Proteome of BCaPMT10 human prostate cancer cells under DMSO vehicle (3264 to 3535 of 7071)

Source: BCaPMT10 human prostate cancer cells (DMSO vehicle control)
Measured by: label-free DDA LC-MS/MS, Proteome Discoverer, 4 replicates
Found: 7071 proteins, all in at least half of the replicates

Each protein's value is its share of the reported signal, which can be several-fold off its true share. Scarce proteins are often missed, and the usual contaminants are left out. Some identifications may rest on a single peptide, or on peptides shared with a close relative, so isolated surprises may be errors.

3264. DENND5A – DENN domain-containing protein 5A: 16 ppm
3265. PEA15 – Astrocytic phosphoprotein PEA-15: 16 ppm
3266. ADCY7 – Adenylate cyclase type 7: 16 ppm
3267. VWA8 – von Willebrand factor A domain-containing protein 8: 16 ppm
3268. SNX2 – Sorting nexin-2: 16 ppm
3269. FYN – Tyrosine-protein kinase Fyn: 16 ppm
3270. MSL2 – E3 ubiquitin-protein ligase MSL2: 16 ppm
3271. NDUFAF3 – NADH dehydrogenase [ubiquinone] 1 alpha subcomplex assembly factor 3: 16 ppm
3272. RDX – Radixin: 16 ppm
3273. NDUFB7 – NADH dehydrogenase [ubiquinone] 1 beta subcomplex subunit 7: 16 ppm
3274. FUCA2 – Plasma alpha-L-fucosidase: 16 ppm
3275. MGAT2 – Alpha-1,6-mannosyl-glycoprotein 2-beta-N-acetylglucosaminyltransferase: 16 ppm
3276. EHD2 – EH domain-containing protein 2: 16 ppm
3277. GTPBP6 – Putative GTP-binding protein 6: 16 ppm
3278. C1S – Complement C1s subcomponent: 16 ppm
3279. HACD2 – Very-long-chain (3R)-3-hydroxyacyl-CoA dehydratase 2: 16 ppm
3280. LEO1 – RNA polymerase-associated protein LEO1: 16 ppm
3281. DRG2 – Developmentally-regulated GTP-binding protein 2: 16 ppm
3282. SLC29A1 – Equilibrative nucleoside transporter 1: 16 ppm
3283. MPDU1 – Mannose-P-dolichol utilization defect 1 protein: 16 ppm
3284. CD320 – CD320 antigen: 16 ppm
3285. SLC4A1 – Band 3 anion transport protein: 16 ppm
3286. SLC25A19 – Mitochondrial thiamine pyrophosphate carrier: 16 ppm
3287. XRCC1 – DNA repair protein XRCC1: 16 ppm
3288. CUL1 – Cullin-1: 16 ppm
3289. STARD9 – StAR-related lipid transfer protein 9: 16 ppm
3290. PABPC5 – Polyadenylate-binding protein 5: 16 ppm
3291. PLCH1 – 1-phosphatidylinositol 4,5-bisphosphate phosphodiesterase eta-1: 16 ppm
3292. LGALS8 – Galectin-8: 16 ppm
3293. STK17A – Serine/threonine-protein kinase 17A: 16 ppm
3294. IST1 – IST1 homolog: 16 ppm
3295. RIC8A – Chaperone Ric-8A: 16 ppm
3296. CHD1 – Chromodomain-helicase-DNA-binding protein 1: 16 ppm
3297. PAFAH1B1 – Platelet-activating factor acetylhydrolase IB subunit beta: 16 ppm
3298. PRKCA – Protein kinase C alpha type: 16 ppm
3299. RASGRF1 – Ras-specific guanine nucleotide-releasing factor 1: 16 ppm
3300. PLEKHD1 – Pleckstrin homology domain-containing family D member 1: 16 ppm
3301. CXCL1 – Growth-regulated alpha protein: 16 ppm
3302. COL4A6 – Collagen alpha-6(IV) chain: 16 ppm
3303. BCS1L – Mitochondrial chaperone BCS1: 16 ppm
3304. LRRFIP1 – Leucine-rich repeat flightless-interacting protein 1: 16 ppm
3305. AP3D1 – AP-3 complex subunit delta-1: 16 ppm
3306. PPP6C – Serine/threonine-protein phosphatase 6 catalytic subunit: 15 ppm
3307. BCAT1 – Branched-chain-amino-acid aminotransferase, cytosolic: 15 ppm
3308. TMEM106B – Transmembrane protein 106B: 15 ppm
3309. GTF2IRD1 – General transcription factor II-I repeat domain-containing protein 1: 15 ppm
3310. MYO1A – Unconventional myosin-Ia: 15 ppm
3311. PDHX – Pyruvate dehydrogenase protein X component, mitochondrial: 15 ppm
3312. PRDM2 – PR domain zinc finger protein 2: 15 ppm
3313. OXSR1 – Serine/threonine-protein kinase OSR1: 15 ppm
3314. PLA2G4A – Cytosolic phospholipase A2: 15 ppm
3315. ME3 – NADP-dependent malic enzyme, mitochondrial: 15 ppm
3316. RAB5A – Ras-related protein Rab-5A: 15 ppm
3317. PRICKLE1 – Prickle-like protein 1: 15 ppm
3318. ZNF618 – Zinc finger protein 618: 15 ppm
3319. CMC4 – Cx9C motif-containing protein 4: 15 ppm
3320. STXBP2 – Syntaxin-binding protein 2: 15 ppm
3321. COL1A2 – Collagen alpha-2(I) chain: 15 ppm
3322. MFN2 – Mitofusin-2: 15 ppm
3323. MROH1 – Maestro heat-like repeat-containing protein family member 1: 15 ppm
3324. SIM2 – Single-minded homolog 2: 15 ppm
3325. TMEM245 – Transmembrane protein 245: 15 ppm
3326. SIX5 – Homeobox protein SIX5: 15 ppm
3327. DZANK1 – Double zinc ribbon and ankyrin repeat-containing protein 1: 15 ppm
3328. NBEA – Neurobeachin: 15 ppm
3329. PFKL – ATP-dependent 6-phosphofructokinase, liver type: 15 ppm
3330. SCYL1 – N-terminal kinase-like protein: 15 ppm
3331. PCOLCE2 – Procollagen C-endopeptidase enhancer 2: 15 ppm
3332. BOD1L2 – Biorientation of chromosomes in cell division protein 1-like 2: 15 ppm
3333. ARFGAP1 – ADP-ribosylation factor GTPase-activating protein 1: 15 ppm
3334. SERPINB1 – Leukocyte elastase inhibitor: 15 ppm
3335. POLD2 – DNA polymerase delta subunit 2: 15 ppm
3336. VCAN – Versican core protein: 15 ppm
3337. PCF11 – Pre-mRNA cleavage complex 2 protein Pcf11: 15 ppm
3338. FAM199X – Protein FAM199X: 15 ppm
3339. MAN1B1 – Endoplasmic reticulum mannosyl-oligosaccharide 1,2-alpha-mannosidase: 15 ppm
3340. MDC1 – Mediator of DNA damage checkpoint protein 1: 15 ppm
3341. FKBP9P1 – Putative FK506-binding protein 9-like protein: 15 ppm
3342. NCALD – Neurocalcin-delta: 15 ppm
3343. HOOK3 – Protein Hook homolog 3: 15 ppm
3344. USE1 – Vesicle transport protein USE1: 15 ppm
3345. PFDN1 – Prefoldin subunit 1: 15 ppm
3346. RBFOX2 – RNA binding protein fox-1 homolog 2: 15 ppm
3347. ATP5MK – ATP synthase F(0) complex subunit k, mitochondrial: 15 ppm
3348. MRPS11 – Small ribosomal subunit protein uS11m: 15 ppm
3349. STX12 – Syntaxin-12: 15 ppm
3350. KDSR – 3-ketodihydrosphingosine reductase: 15 ppm
3351. TRMT112 – Multifunctional methyltransferase subunit TRM112-like protein: 15 ppm
3352. ZC3H4 – Zinc finger CCCH domain-containing protein 4: 15 ppm
3353. ECSIT – Evolutionarily conserved signaling intermediate in Toll pathway, mitochondrial: 15 ppm
3354. TCIRG1 – V-type proton ATPase 116 kDa subunit a 3: 15 ppm
3355. TNC – Tenascin: 15 ppm
3356. KNSTRN – Small kinetochore-associated protein: 15 ppm
3357. VANGL1 – Vang-like protein 1: 15 ppm
3358. GPATCH8 – G patch domain-containing protein 8: 15 ppm
3359. DPF2 – Zinc finger protein ubi-d4: 15 ppm
3360. ZNF578 – Zinc finger protein 578: 15 ppm
3361. GRHPR – Glyoxylate reductase/hydroxypyruvate reductase: 15 ppm
3362. PKHD1L1 – Fibrocystin-L: 15 ppm
3363. MT-ATP8 – ATP synthase F(0) complex subunit 8: 15 ppm
3364. SMIM12 – Small integral membrane protein 12: 15 ppm
3365. CEP164 – Centrosomal protein of 164 kDa: 15 ppm
3366. AP1M1 – AP-1 complex subunit mu-1: 15 ppm
3367. MANSC1 – MANSC domain-containing protein 1: 15 ppm
3368. TRIR – Telomerase RNA component interacting RNase: 15 ppm
3369. MSI2 – RNA-binding protein Musashi homolog 2: 15 ppm
3370. ATP6V1C1 – V-type proton ATPase subunit C 1: 15 ppm
3371. PCSK1 – Neuroendocrine convertase 1: 15 ppm
3372. NRIP1 – Nuclear receptor-interacting protein 1: 15 ppm
3373. ATP6V1H – V-type proton ATPase subunit H: 15 ppm
3374. MPST – 3-mercaptopyruvate sulfurtransferase: 15 ppm
3375. LRWD1 – Leucine-rich repeat and WD repeat-containing protein 1: 15 ppm
3376. TMEM165 – Putative divalent cation/proton antiporter TMEM165: 15 ppm
3377. CLDN4 – Claudin-4: 15 ppm
3378. WDR46 – WD repeat-containing protein 46: 15 ppm
3379. NPR2 – Atrial natriuretic peptide receptor 2: 15 ppm
3380. CTCFL – Transcriptional repressor CTCFL: 15 ppm
3381. PSMD10 – 26S proteasome non-ATPase regulatory subunit 10: 14 ppm
3382. EP400 – E1A-binding protein p400: 14 ppm
3383. ERBB2 – Receptor tyrosine-protein kinase erbB-2: 14 ppm
3384. TAPBP – Tapasin: 14 ppm
3385. BCAR3 – Breast cancer anti-estrogen resistance protein 3: 14 ppm
3386. PON2 – Serum paraoxonase/arylesterase 2: 14 ppm
3387. SAP30BP – SAP30-binding protein: 14 ppm
3388. RPL22L1 – Ribosomal protein eL22-like: 14 ppm
3389. PSMF1 – Proteasome inhibitor PI31 subunit: 14 ppm
3390. FIG4 – Polyphosphoinositide phosphatase: 14 ppm
3391. ABHD15 – Protein ABHD15: 14 ppm
3392. STAG3 – Cohesin subunit SA-3: 14 ppm
3393. DDTL – D-dopachrome decarboxylase-like protein: 14 ppm
3394. AFAP1L2 – Actin filament-associated protein 1-like 2: 14 ppm
3395. RPF2 – Ribosome production factor 2 homolog: 14 ppm
3396. LLGL2 – LLGL scribble cell polarity complex component 2: 14 ppm
3397. SLC35F2 – Solute carrier family 35 member F2: 14 ppm
3398. PFN2 – Profilin-2: 14 ppm
3399. MLPH – Melanophilin: 14 ppm
3400. KMT2B – Histone-lysine N-methyltransferase 2B: 14 ppm
3401. JUN – Transcription factor Jun: 14 ppm
3402. DGKD – Diacylglycerol kinase delta: 14 ppm
3403. PCCB – Propionyl-CoA carboxylase beta chain, mitochondrial: 14 ppm
3404. B4GAT1 – Beta-1,4-glucuronyltransferase 1: 14 ppm
3405. ACOT7 – Cytosolic acyl coenzyme A thioester hydrolase: 14 ppm
3406. TTF2 – Transcription termination factor 2: 14 ppm
3407. RBM15B – Putative RNA-binding protein 15B: 14 ppm
3408. TM9SF1 – Transmembrane 9 superfamily member 1: 14 ppm
3409. GKAP1 – G kinase-anchoring protein 1: 14 ppm
3410. MED14 – Mediator of RNA polymerase II transcription subunit 14: 14 ppm
3411. BTBD1 – BTB/POZ domain-containing protein 1: 14 ppm
3412. RELB – Transcription factor RelB: 14 ppm
3413. NFKB2 – Nuclear factor NF-kappa-B p100 subunit: 14 ppm
3414. TMED1 – Transmembrane emp24 domain-containing protein 1: 14 ppm
3415. UBR7 – Putative E3 ubiquitin-protein ligase UBR7: 14 ppm
3416. POLE3 – DNA polymerase epsilon subunit 3: 14 ppm
3417. CERS6 – Ceramide synthase 6: 14 ppm
3418. FANCI – Fanconi anemia group I protein: 14 ppm
3419. DCUN1D4 – DCN1-like protein 4: 14 ppm
3420. PALM2AKAP2 – PALM2-AKAP2 fusion protein: 14 ppm
3421. FAT1 – Protocadherin Fat 1: 14 ppm
3422. N4BP1 – NEDD4-binding protein 1: 14 ppm
3423. XRCC4 – DNA repair protein XRCC4: 14 ppm
3424. CWF19L1 – CWF19-like protein 1: 14 ppm
3425. GBF1 – Golgi-specific brefeldin A-resistance guanine nucleotide exchange factor 1: 14 ppm
3426. LAMTOR5 – Ragulator complex protein LAMTOR5: 14 ppm
3427. ZNF66 – Zinc finger protein 66: 14 ppm
3428. LMOD3 – Leiomodin-3: 14 ppm
3429. MT-ND5 – NADH-ubiquinone oxidoreductase chain 5: 14 ppm
3430. PLD3 – 5'-3' exonuclease PLD3: 14 ppm
3431. ATRNL1 – Attractin-like protein 1: 14 ppm
3432. ICAM5 – Intercellular adhesion molecule 5: 14 ppm
3433. FLI1 – Friend leukemia integration 1 transcription factor: 14 ppm
3434. FAM50B – Protein FAM50B: 14 ppm
3435. RPL26L1 – Ribosomal protein uL24-like: 14 ppm
3436. TATDN2 – 3'-5' RNA nuclease TATDN2: 14 ppm
3437. TAT – Tyrosine aminotransferase: 14 ppm
3438. C2CD2L – Phospholipid transfer protein C2CD2L: 14 ppm
3439. CCDC69 – Coiled-coil domain-containing protein 69: 14 ppm
3440. NDST1 – Bifunctional heparan sulfate N-deacetylase/N-sulfotransferase 1: 14 ppm
3441. UFSP2 – Ufm1-specific protease 2: 14 ppm
3442. POMGNT1 – Protein O-linked-mannose beta-1,2-N-acetylglucosaminyltransferase 1: 14 ppm
3443. SAAL1 – Protein SAAL1: 14 ppm
3444. BCHE – Cholinesterase: 14 ppm
3445. RPIA – Ribose-5-phosphate isomerase: 14 ppm
3446. DSG3 – Desmoglein-3: 14 ppm
3447. MRI1 – Methylthioribose-1-phosphate isomerase: 14 ppm
3448. SUGP2 – SURP and G-patch domain-containing protein 2: 14 ppm
3449. SCAP – Sterol regulatory element-binding protein cleavage-activating protein: 14 ppm
3450. FIS1 – Mitochondrial fission 1 protein: 14 ppm
3451. ZNF318 – Zinc finger protein 318: 14 ppm
3452. EIF4A2 – Eukaryotic initiation factor 4A-II: 14 ppm
3453. RRP8 – Ribosomal RNA-processing protein 8: 14 ppm
3454. NAGK – N-acetyl-D-glucosamine kinase: 14 ppm
3455. NFKB1 – Nuclear factor NF-kappa-B p105 subunit: 14 ppm
3456. SEMA3G – Semaphorin-3G: 14 ppm
3457. SLC25A17 – Peroxisomal membrane protein PMP34: 14 ppm
3458. KIF3C – Kinesin-like protein KIF3C: 14 ppm
3459. SCAF4 – SR-related and CTD-associated factor 4: 14 ppm
3460. ATG16L1 – Autophagy-related protein 16-1: 14 ppm
3461. GTF2B – Transcription initiation factor IIB: 14 ppm
3462. THYN1 – Thymocyte nuclear protein 1: 14 ppm
3463. OSBPL1A – Oxysterol-binding protein-related protein 1: 14 ppm
3464. CCDC90B – Coiled-coil domain-containing protein 90B, mitochondrial: 14 ppm
3465. TRIM33 – E3 ubiquitin-protein ligase TRIM33: 13 ppm
3466. TRMT61A – tRNA (adenine(58)-N(1))-methyltransferase catalytic subunit TRMT61A: 13 ppm
3467. SORT1 – Sortilin: 13 ppm
3468. TOMM20 – Mitochondrial import receptor subunit TOM20 homolog: 13 ppm
3469. TRMT1 – tRNA (guanine(26)-N(2))-dimethyltransferase: 13 ppm
3470. BMP8A – Bone morphogenetic protein 8A: 13 ppm
3471. NAPB – Beta-soluble NSF attachment protein: 13 ppm
3472. NR2C1 – Nuclear receptor subfamily 2 group C member 1: 13 ppm
3473. MACROD1 – ADP-ribose glycohydrolase MACROD1: 13 ppm
3474. WDR33 – pre-mRNA 3' end processing protein WDR33: 13 ppm
3475. CD2AP – CD2-associated protein: 13 ppm
3476. MRPL34 – Large ribosomal subunit protein bL34m: 13 ppm
3477. RCC1L – RCC1-like G exchanging factor-like protein: 13 ppm
3478. CBLB – E3 ubiquitin-protein ligase CBL-B: 13 ppm
3479. ST14 – Suppressor of tumorigenicity 14 protein: 13 ppm
3480. URB1 – Nucleolar pre-ribosomal-associated protein 1: 13 ppm
3481. MRPL20 – Large ribosomal subunit protein bL20m: 13 ppm
3482. MRPL10 – Large ribosomal subunit protein uL10m: 13 ppm
3483. FOXD4L6 – Forkhead box protein D4-like 6: 13 ppm
3484. PCDHGB6 – Protocadherin gamma-B6: 13 ppm
3485. EMILIN2 – EMILIN-2: 13 ppm
3486. SRP19 – Signal recognition particle 19 kDa protein: 13 ppm
3487. RANBP10 – Ran-binding protein 10: 13 ppm
3488. SERPINB6 – Serpin B6: 13 ppm
3489. CIP2A – Protein CIP2A: 13 ppm
3490. TWF2 – Twinfilin-2: 13 ppm
3491. FRG1 – Protein FRG1: 13 ppm
3492. NUBPL – Iron-sulfur cluster transfer protein NUBPL: 13 ppm
3493. PKP1 – Plakophilin-1: 13 ppm
3494. SPAG9 – C-Jun-amino-terminal kinase-interacting protein 4: 13 ppm
3495. ATP13A1 – Endoplasmic reticulum transmembrane helix translocase: 13 ppm
3496. AGPAT5 – 1-acyl-sn-glycerol-3-phosphate acyltransferase epsilon: 13 ppm
3497. CCDC146 – Coiled-coil domain-containing protein 146: 13 ppm
3498. ATP6V1F – V-type proton ATPase subunit F: 13 ppm
3499. RTCA – RNA 3'-terminal phosphate cyclase: 13 ppm
3500. DCTD – Deoxycytidylate deaminase: 13 ppm
3501. CNTN1 – Contactin-1: 13 ppm
3502. DBR1 – Lariat debranching enzyme: 13 ppm
3503. ADAM11 – Disintegrin and metalloproteinase domain-containing protein 11: 13 ppm
3504. EFCAB13 – EF-hand calcium-binding domain-containing protein 13: 13 ppm
3505. ATXN10 – Ataxin-10: 13 ppm
3506. TIA1 – Cytotoxic granule associated RNA binding protein TIA1: 13 ppm
3507. TIMM23B – Mitochondrial import inner membrane translocase subunit Tim23B: 13 ppm
3508. APOO – MICOS complex subunit MIC26: 13 ppm
3509. RAB3C – Ras-related protein Rab-3C: 13 ppm
3510. GALNT12 – Polypeptide N-acetylgalactosaminyltransferase 12: 13 ppm
3511. GPR107 – Protein GPR107: 13 ppm
3512. RTF1 – RNA polymerase-associated protein RTF1 homolog: 13 ppm
3513. ALG3 – Dol-P-Man:Man(5)GlcNAc(2)-PP-Dol alpha-1,3-mannosyltransferase: 13 ppm
3514. TMED3 – Transmembrane emp24 domain-containing protein 3: 13 ppm
3515. EEF2K – Eukaryotic elongation factor 2 kinase: 13 ppm
3516. CXCL2 – C-X-C motif chemokine 2: 13 ppm
3517. HMGCS2 – Hydroxymethylglutaryl-CoA synthase, mitochondrial: 13 ppm
3518. B3GALT4 – Beta-1,3-galactosyltransferase 4: 13 ppm
3519. CDCA2 – Cell division cycle-associated protein 2: 13 ppm
3520. PFKFB2 – 6-phosphofructo-2-kinase/fructose-2,6-bisphosphatase 2: 13 ppm
3521. UFM1 – Ubiquitin-fold modifier 1: 13 ppm
3522. IRF2BP2 – Interferon regulatory factor 2-binding protein 2: 13 ppm
3523. BOLA2 – BolA-like protein 2: 13 ppm
3524. NCBP2L – Nuclear cap-binding protein subunit 2-like: 13 ppm
3525. RNF39 – RING finger protein 39: 13 ppm
3526. PRPF38B – Pre-mRNA-splicing factor 38B: 13 ppm
3527. SSU72 – RNA polymerase II subunit A C-terminal domain phosphatase SSU72: 13 ppm
3528. MGLL – Monoglyceride lipase: 13 ppm
3529. POLR1D – DNA-directed RNA polymerases I and III subunit RPAC2: 13 ppm
3530. SIT1 – Signaling threshold-regulating transmembrane adapter 1: 13 ppm
3531. GFER – FAD-linked sulfhydryl oxidase ALR: 13 ppm
3532. NSUN4 – 5-cytosine rRNA methyltransferase NSUN4: 13 ppm
3533. TOMM6 – Mitochondrial import receptor subunit TOM6 homolog: 13 ppm
3534. TMEM9 – Proton-transporting V-type ATPase complex assembly regulator TMEM9: 13 ppm
3535. SLC25A29 – Mitochondrial basic amino acids transporter: 13 ppm